# NCU05498 (DUF6699 domain-containing protein), Neurospora crassa

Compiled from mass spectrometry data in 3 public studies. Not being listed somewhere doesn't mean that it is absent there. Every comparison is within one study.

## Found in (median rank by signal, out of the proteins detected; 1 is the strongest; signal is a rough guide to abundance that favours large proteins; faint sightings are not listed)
- conidia | rank 400 of 3600 (1 study)
- cultured cells | rank 770 of 3200 (2 studies, 360 to 1200)
- mycelium | rank 920 of 3600 (1 study)